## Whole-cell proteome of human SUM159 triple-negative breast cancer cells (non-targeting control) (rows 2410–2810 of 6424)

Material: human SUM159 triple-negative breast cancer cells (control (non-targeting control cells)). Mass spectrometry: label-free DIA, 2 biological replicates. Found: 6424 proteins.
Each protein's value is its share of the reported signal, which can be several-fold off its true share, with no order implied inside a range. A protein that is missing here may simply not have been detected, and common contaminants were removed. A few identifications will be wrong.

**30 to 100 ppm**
gene,name
AAK1,AP2-associated protein kinase 1
ABCC3,ATP-binding cassette sub-family C member 3
ABCF3,ATP-binding cassette sub-family F member 3
ABHD10,"Palmitoyl-protein thioesterase ABHD10, mitochondrial"
ACAA2,"3-ketoacyl-CoA thiolase, mitochondrial"
ACADVL,"Very long-chain specific acyl-CoA dehydrogenase, mitochondrial"
ACD,Adrenocortical dysplasia protein homolog
ADPGK,ADP-dependent glucokinase
AHR,Aryl hydrocarbon receptor
AKAP13,A-kinase anchor protein 13
AKAP8,A-kinase anchor protein 8
ALDOC,Fructose-bisphosphate aldolase C
ANAPC1,Anaphase-promoting complex subunit 1
ANAPC2,Anaphase-promoting complex subunit 2
APOBEC3B,DNA dC->dU-editing enzyme APOBEC-3B
APOL2,Apolipoprotein L2
ARAP1,"Arf-GAP with Rho-GAP domain, ANK repeat and PH domain-containing protein 1"
ARFGEF1,Brefeldin A-inhibited guanine nucleotide-exchange protein 1
ARFIP1,Arfaptin-1
ARID1B,AT-rich interactive domain-containing protein 1B
ARID2,AT-rich interactive domain-containing protein 2
ARIH1,E3 ubiquitin-protein ligase ARIH1
ARMC8,Armadillo repeat-containing protein 8
ARPIN,Arpin
ARSA,Arylsulfatase A
ASMTL,Probable bifunctional dTTP/UTP pyrophosphatase/methyltransferase protein
ATAD2,ATPase family AAA domain-containing protein 2
ATAD3A,ATPase family AAA domain-containing protein 3A
ATR,Serine/threonine-protein kinase ATR
ATXN10,Ataxin-10
B3GAT3,Galactosylgalactosylxylosylprotein 3-beta-glucuronosyltransferase 3
BACC1,BPTF-associated chromatin complex component 1
BAIAP2L1,BAR/IMD domain-containing adapter protein 2-like 1
BAX,Apoptosis regulator BAX
BCAP31,B-cell receptor-associated protein 31
BCAR1,Breast cancer anti-estrogen resistance protein 1
BCL10,B-cell lymphoma/leukemia 10
BCLAF1,Bcl-2-associated transcription factor 1
BOD1L1,Biorientation of chromosomes in cell division protein 1-like 1
BRCC3,Lys-63-specific deubiquitinase BRCC36
BTAF1,TATA-binding protein-associated factor 172
C1GALT1,Glycoprotein-N-acetylgalactosamine 3-beta-galactosyltransferase 1
C1orf198,Uncharacterized protein C1orf198
C2CD5,C2 domain-containing protein 5
CAMSAP2,Calmodulin-regulated spectrin-associated protein 2
CARS2,"Probable cysteine--tRNA ligase, mitochondrial"
CASP3,Caspase-3
CBX2,Chromobox protein homolog 2
CCDC25,Coiled-coil domain-containing protein 25
CCDC43,Coiled-coil domain-containing protein 43
CCNH,Cyclin-H
CCNK,Cyclin-K
CDC16,Cell division cycle protein 16 homolog
CDC42EP2,Cdc42 effector protein 2
CDCP1,CUB domain-containing protein 1
CDK13,Cyclin-dependent kinase 13
CENPV,Centromere protein V
CGAS,Cyclic GMP-AMP synthase
CHD1,Chromodomain-helicase-DNA-binding protein 1
CHML,Rab proteins geranylgeranyltransferase component A 2
CHP1,Calcineurin B homologous protein 1
CLPX,"ATP-dependent clpX-like chaperone, mitochondrial"
CLTCL1,Clathrin heavy chain 2
CNBP,CCHC-type zinc finger nucleic acid binding protein
CNOT9,CCR4-NOT transcription complex subunit 9
COASY,Bifunctional coenzyme A synthase
COG1,Conserved oligomeric Golgi complex subunit 1
COG3,Conserved oligomeric Golgi complex subunit 3
COMMD5,COMM domain-containing protein 5
COMMD9,COMM domain-containing protein 9
CORO7,Coronin-7
CRIP2,Cysteine-rich protein 2
CRYZ,Quinone oxidoreductase
CTIF,CBP80/20-dependent translation initiation factor
CTPS2,CTP synthase 2
CTTNBP2NL,CTTNBP2 N-terminal-like protein
CXorf38,Uncharacterized protein CXorf38
CYCS,Cytochrome c
DAXX,Death domain-associated protein 6
DDX55,ATP-dependent RNA helicase DDX55
DLG5,Disks large homolog 5
DMAP1,DNA methyltransferase 1-associated protein 1
DNAAF10,Dynein axonemal assembly factor 10
DNAAF5,Dynein axonemal assembly factor 5
DNAJC17,DnaJ homolog subfamily C member 17
DOCK5,Dedicator of cytokinesis protein 5
DPM3,Dolichol-phosphate mannosyltransferase subunit 3
DPP7,Dipeptidyl peptidase 2
DYNLT3,Dynein light chain Tctex-type 3
DYRK1A,Dual specificity tyrosine-phosphorylation-regulated kinase 1A
E2F4,Transcription factor E2F4
EEFSEC,Selenocysteine-specific elongation factor
EGFR,Epidermal growth factor receptor
EHHADH,Peroxisomal bifunctional enzyme
EIF2AK2,"Interferon-induced, double-stranded RNA-activated protein kinase"
EIF2AK4,eIF-2-alpha kinase GCN2
EIF4G3,Eukaryotic translation initiation factor 4 gamma 3
ELP2,Elongator complex protein 2
EPHA2,Ephrin type-A receptor 2
EPS15,Epidermal growth factor receptor substrate 15
ESF1,ESF1 homolog
ESYT2,Extended synaptotagmin-2
EXOC3,Exocyst complex component 3
FAM83H,Protein FAM83H
FANCI,Fanconi anemia group I protein
FAR1,Fatty acyl-CoA reductase 1
FKBP11,Peptidyl-prolyl cis-trans isomerase FKBP11
FLYWCH2,FLYWCH family member 2
FMNL2,Formin-like protein 2
FN3KRP,Ketosamine-3-kinase
FNTA,Protein farnesyltransferase/geranylgeranyltransferase type-1 subunit alpha
FOXC2,Forkhead box protein C2
FOXK2,Forkhead box protein K2
GAMT,Guanidinoacetate N-methyltransferase
GEMIN2,Gem-associated protein 2
GEMIN7,Gem-associated protein 7
GLYR1,Cytokine-like nuclear factor N-PAC
GNAQ,Guanine nucleotide-binding protein G(q) subunit alpha
GNB1L,Guanine nucleotide-binding protein subunit beta-like protein 1
GNL1,Guanine nucleotide-binding protein-like 1
GNL3L,Guanine nucleotide-binding protein-like 3-like protein
GOLGA5,Golgin subfamily A member 5
GOLT1B,Vesicle transport protein GOT1B
GPALPP1,GPALPP motifs-containing protein 1
GPATCH11,G patch domain-containing protein 11
GPC1,Glypican-1
GRB10,Growth factor receptor-bound protein 10
GSE1,Genetic suppressor element 1
GSK3A,Glycogen synthase kinase-3 alpha
GTF2H4,General transcription factor IIH subunit 4
GTF2H5,General transcription factor IIH subunit 5
GYG1,Glycogenin-1
HADHB,"Trifunctional enzyme subunit beta, mitochondrial"
HAUS8,HAUS augmin-like complex subunit 8
HCFC2,Host cell factor 2
HDAC1,Histone deacetylase 1
HDAC7,Histone deacetylase 7
HDDC2,5'-deoxynucleotidase HDDC2
HECTD1,E3 ubiquitin-protein ligase HECTD1
HIBCH,"3-hydroxyisobutyryl-CoA hydrolase, mitochondrial"
HNRNPLL,Heterogeneous nuclear ribonucleoprotein L-like
HOOK3,Protein Hook homolog 3
HPF1,Histone PARylation factor 1
HTATIP2,Protein HTATIP2
HTATSF1,17S U2 SnRNP complex component HTATSF1
IFIT5,Interferon-induced protein with tetratricopeptide repeats 5
IMMT,MICOS complex subunit MIC60
INCENP,Inner centromere protein
INTS7,Integrator complex subunit 7
INTS8,Integrator complex subunit 8
IPO11,Importin-11
ISG20L2,Interferon-stimulated 20 kDa exonuclease-like 2
ITSN1,Intersectin-1
ITSN2,Intersectin-2
KIN,DNA/RNA-binding protein KIN17
KMT2B,Histone-lysine N-methyltransferase 2B
KTN1,Kinectin
KYAT3,Kynurenine--oxoglutarate transaminase 3
LAMTOR3,Ragulator complex protein LAMTOR3
LARP7,La-related protein 7
LGALSL,Galectin-related protein
LRCH1,Leucine-rich repeat and calponin homology domain-containing protein 1
LRCH3,DISP complex protein LRCH3
LRRC41,Leucine-rich repeat-containing protein 41
LSM10,U7 snRNA-associated Sm-like protein LSm10
MACROD1,ADP-ribose glycohydrolase MACROD1
MAGED2,Melanoma-associated antigen D2
MAN2B1,Lysosomal alpha-mannosidase
MAP2,Microtubule-associated protein 2
MAPK12,Mitogen-activated protein kinase 12
MAPRE3,Microtubule-associated protein RP/EB family member 3
MCM3AP,Germinal-center associated nuclear protein
MDP1,Magnesium-dependent phosphatase 1
MECR,"Enoyl-[acyl-carrier-protein] reductase, mitochondrial"
MED15,Mediator of RNA polymerase II transcription subunit 15
MED23,Mediator of RNA polymerase II transcription subunit 23
MED24,Mediator of RNA polymerase II transcription subunit 24
MED27,Mediator of RNA polymerase II transcription subunit 27
MEMO1,Protein MEMO1
MEN1,Menin
METTL13,eEF1A lysine and N-terminal methyltransferase
MICAL2,[F-actin]-monooxygenase MICAL2
MIDEAS,Mitotic deacetylase-associated SANT domain protein
MKLN1,Muskelin
MOB4,MOB-like protein phocein
MPHOSPH10,U3 small nucleolar ribonucleoprotein protein MPP10
MRPL24,Large ribosomal subunit protein uL24m
MRPL27,Large ribosomal subunit protein bL27m
MRPL46,Large ribosomal subunit protein mL46
MRPL52,Large ribosomal subunit protein mL52
MRPS10,Small ribosomal subunit protein uS10m
MRPS12,Small ribosomal subunit protein uS12m
MTA1,Metastasis-associated protein MTA1
MTR,Methionine synthase
MTX3,Metaxin-3
NAA35,"N-alpha-acetyltransferase 35, NatC auxiliary subunit"
NAP1L5,Nucleosome assembly protein 1-like 5
NCAPD3,Condensin-2 complex subunit D3
NCAPG,Condensin complex subunit 3
NCAPG2,Condensin-2 complex subunit G2
NCK2,Cytoplasmic protein NCK2
NDRG3,Protein NDRG3
NDUFA12,NADH dehydrogenase [ubiquinone] 1 alpha subcomplex subunit 12
NDUFA9,"NADH dehydrogenase [ubiquinone] 1 alpha subcomplex subunit 9, mitochondrial"
NDUFS7,"NADH dehydrogenase [ubiquinone] iron-sulfur protein 7, mitochondrial"
NDUFV1,"NADH dehydrogenase [ubiquinone] flavoprotein 1, mitochondrial"
NECAP2,Adaptin ear-binding coat-associated protein 2
NEPRO,Nucleolus and neural progenitor protein
NKAP,NF-kappa-B-activating protein
NMT1,Glycylpeptide N-tetradecanoyltransferase 1
NMT2,Glycylpeptide N-tetradecanoyltransferase 2
NNT,"NAD(P) transhydrogenase, mitochondrial"
NOC3L,Nucleolar complex protein 3 homolog
NOC4L,Nucleolar complex protein 4 homolog
NOL3,Nucleolar protein 3
NOTCH2,Neurogenic locus notch homolog protein 2
NR3C1,Glucocorticoid receptor
NSD2,Histone-lysine N-methyltransferase NSD2
NSD3,Histone-lysine N-methyltransferase NSD3
NT5C3A,Cytosolic 5'-nucleotidase 3A
NTPCR,Cancer-related nucleoside-triphosphatase
NUCB2,Nucleobindin-2
NUDCD3,NudC domain-containing protein 3
NUDT1,Oxidized purine nucleoside triphosphate hydrolase
NUDT16L1,Tudor-interacting repair regulator protein
OPLAH,5-oxoprolinase
ORC5,Origin recognition complex subunit 5
OS9,Protein OS-9
P3H2,Prolyl 3-hydroxylase 2
PAK1,Serine/threonine-protein kinase PAK 1
PALS2,Protein PALS2
PARG,Poly(ADP-ribose) glycohydrolase
PAWR,PRKC apoptosis WT1 regulator protein
PAXBP1,PAX3- and PAX7-binding protein 1
PC,"Pyruvate carboxylase, mitochondrial"
PDCL3,Phosducin-like protein 3
PDLIM2,PDZ and LIM domain protein 2
PEG10,Retrotransposon-derived protein PEG10
PEX5,Peroxisomal targeting signal 1 receptor
PFKFB3,"6-phosphofructo-2-kinase/fructose-2,6-bisphosphatase 3"
PGGT1B,Geranylgeranyl transferase type-1 subunit beta
PHLDB1,Pleckstrin homology-like domain family B member 1
PIP5K1A,Phosphatidylinositol 4-phosphate 5-kinase type-1 alpha
PITRM1,"Presequence protease, mitochondrial"
PKN2,Serine/threonine-protein kinase N2
PLEKHF1,Pleckstrin homology domain-containing family F member 1
PLEKHF2,Pleckstrin homology domain-containing family F member 2
PLS1,Plastin-1
PMF1,Polyamine-modulated factor 1
POLE,DNA polymerase epsilon catalytic subunit A
POLR1F,DNA-directed RNA polymerase I subunit RPA43
POLR3B,DNA-directed RNA polymerase III subunit RPC2
PPCS,Phosphopantothenate--cysteine ligase
PPHLN1,Periphilin-1
PPM1A,Protein phosphatase 1A
PPP1R10,Serine/threonine-protein phosphatase 1 regulatory subunit 10
PPP1R8,Nuclear inhibitor of protein phosphatase 1
PPP4R3B,Serine/threonine-protein phosphatase 4 regulatory subunit 3B
PPP6R1,Serine/threonine-protein phosphatase 6 regulatory subunit 1
PPT1,Palmitoyl-protein thioesterase 1
PRCC,Proline-rich protein PRCC
PRIM2,DNA primase large subunit
PRKRA,Interferon-inducible double-stranded RNA-dependent protein kinase activator A
PROSER2,Proline and serine-rich protein 2
PSME4,Proteasome activator complex subunit 4
PTPN12,Tyrosine-protein phosphatase non-receptor type 12
PTPRF,Receptor-type tyrosine-protein phosphatase F
PTRH2,"Peptidyl-tRNA hydrolase 2, mitochondrial"
QRICH1,Transcriptional regulator QRICH1
QSOX2,Sulfhydryl oxidase 2
RAB31,Ras-related protein Rab-31
RAB3GAP1,Rab3 GTPase-activating protein catalytic subunit
RABL6,Rab-like protein 6
RAP1B/RAP1A,Ras-related protein Rap-1b
RASA1,Ras GTPase-activating protein 1
RB1,Retinoblastoma-associated protein
RBM15B,Putative RNA-binding protein 15B
RBM5,RNA-binding protein 5
RDH14,Retinol dehydrogenase 14
RGS10,Regulator of G-protein signaling 10
RHOT2,Mitochondrial Rho GTPase 2
RIOK1,Serine/threonine-protein kinase RIO1
RIOK2,Serine/threonine-protein kinase RIO2
RIPOR1,Rho family-interacting cell polarization regulator 1
RMC1,Regulator of MON1-CCZ1 complex
RMND5A,E3 ubiquitin-protein transferase RMND5A
RNASEH2B,Ribonuclease H2 subunit B
RNASEH2C,Ribonuclease H2 subunit C
RNF113A,E3 ubiquitin-protein ligase RNF113A
RNF126,E3 ubiquitin-protein ligase RNF126
RPE,Ribulose-phosphate 3-epimerase
RPP30,Ribonuclease P protein subunit p30
RPS6KA3,Ribosomal protein S6 kinase alpha-3
RPS6KB2,Ribosomal protein S6 kinase beta-2
RPTOR,Regulatory-associated protein of mTOR
RSBN1L,Lysine-specific demethylase RSBN1L
RTL8A,Retrotransposon Gag-like protein 8A
SACM1L,Phosphatidylinositol-3-phosphatase SAC1
SAMD1,Sterile alpha motif domain-containing protein 1
SAP130,Histone deacetylase complex subunit SAP130
SCARB1,Scavenger receptor class B member 1
SCARB2,Lysosome membrane protein 2
SCCPDH,Saccharopine dehydrogenase-like oxidoreductase
SCRIB,Protein scribble homolog
SDF4,45 kDa calcium-binding protein
SDSL,Serine dehydratase-like
SEC61B,Protein transport protein Sec61 subunit beta
SENP1,Sentrin-specific protease 1
SH3BP4,SH3 domain-binding protein 4
SH3GLB1,Endophilin-B1
SIPA1L3,Signal-induced proliferation-associated 1-like protein 3
SLFN11,Schlafen family member 11
SMC6,Structural maintenance of chromosomes protein 6
SMNDC1,Survival of motor neuron-related-splicing factor 30
SNAP29,Synaptosomal-associated protein 29
SNX27,Sorting nexin-27
SNX4,Sorting nexin-4
SNX5,Sorting nexin-5
SNX7,Sorting nexin-7
SORBS2,Sorbin and SH3 domain-containing protein 2
SPAST,Spastin
SPEN,Msx2-interacting protein
SPG21,Maspardin
SPR,Sepiapterin reductase
SRGAP1,SLIT-ROBO Rho GTPase-activating protein 1
SRP14,Signal recognition particle 14 kDa protein
SRPK2,SRSF protein kinase 2
SRRM1,Serine/arginine repetitive matrix protein 1
SRSF4,Serine/arginine-rich splicing factor 4
SRSF5,Serine/arginine-rich splicing factor 5
STAMBPL1,AMSH-like protease
STAT6,Signal transducer and activator of transcription 6
STAU2,Double-stranded RNA-binding protein Staufen homolog 2
STEAP3,Metalloreductase STEAP3
SUGP1,SURP and G-patch domain-containing protein 1
TAF5L,TAF5-like RNA polymerase II p300/CBP-associated factor-associated factor 65 kDa subunit 5L
TASOR,Protein TASOR
TBC1D13,TBC1 domain family member 13
TBC1D15,TBC1 domain family member 15
TBC1D2B,TBC1 domain family member 2B
TBC1D5,TBC1 domain family member 5
TBC1D9B,TBC1 domain family member 9B
TBCE,Tubulin-specific chaperone E
TCF12,Transcription factor 12
TEX10,Testis-expressed protein 10
TFAM,"Transcription factor A, mitochondrial"
TFDP1,Transcription factor Dp-1
TLE1,Transducin-like enhancer protein 1
TM9SF2,Transmembrane 9 superfamily member 2
TM9SF4,Transmembrane 9 superfamily member 4
TMED4,Transmembrane emp24 domain-containing protein 4
TMEM167A,Protein kish-A
TMX2,Thioredoxin-related transmembrane protein 2
TNRC6B,Trinucleotide repeat-containing gene 6B protein
TNS3,Tensin-3
TONSL,Tonsoku-like protein
TP63,Tumor protein 63
TRIM56,E3 ubiquitin-protein ligase TRIM56
TRIM65,E3 ubiquitin-protein ligase TRIM65
TRIO,Triple functional domain protein
TRIP11,Thyroid receptor-interacting protein 11
TRIP4,Activating signal cointegrator 1
TRMT2A,tRNA (uracil-5-)-methyltransferase homolog A
TRNT1,"CCA tRNA nucleotidyltransferase 1, mitochondrial"
TSEN54,tRNA-splicing endonuclease subunit Sen54
TTK,Dual specificity protein kinase TTK
UACA,Uveal autoantigen with coiled-coil domains and ankyrin repeats
UBAC1,Ubiquitin-associated domain-containing protein 1
UBE2Z,Ubiquitin-conjugating enzyme E2 Z
UQCRH,"Cytochrome b-c1 complex subunit 6, mitochondrial"
URGCP,Up-regulator of cell proliferation
USP36,Ubiquitin carboxyl-terminal hydrolase 36
USP47,Ubiquitin carboxyl-terminal hydrolase 47
VIRMA,Protein virilizer homolog
VPS37C,Vacuolar protein sorting-associated protein 37C
VPS52,Vacuolar protein sorting-associated protein 52 homolog
WAC,WW domain-containing adapter protein with coiled-coil
WASHC2A,WASH complex subunit 2A
WASHC5,WASH complex subunit 5
WDR89,WD repeat-containing protein 89
XIAP,E3 ubiquitin-protein ligase XIAP
XRN1,5'-3' exoribonuclease 1
YEATS2,YEATS domain-containing protein 2
YJU2,Splicing factor YJU2
YLPM1,YLP motif-containing protein 1
YTHDC2,3'-5' RNA helicase YTHDC2
YY1,Transcriptional repressor protein YY1
ZBTB7A,Zinc finger and BTB domain-containing protein 7A
ZC3H7B,Zinc finger CCCH domain-containing protein 7B
ZFAND1,AN1-type zinc finger protein 1
ZNF428,Zinc finger protein 428
ZNF593,Zinc finger protein 593
ZNF609,Zinc finger protein 609
ZNF687,Zinc finger protein 687
ZNF768,Zinc finger protein 768
ZPR1,Zinc finger protein ZPR1

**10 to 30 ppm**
symbol,description
NCOR1,Nuclear receptor corepressor 1
PLPBP,Pyridoxal phosphate homeostasis protein
PPP1R14B,Protein phosphatase 1 regulatory subunit 14B
RALGPS2,Ras-specific guanine nucleotide-releasing factor RalGPS2
USP3,Ubiquitin carboxyl-terminal hydrolase 3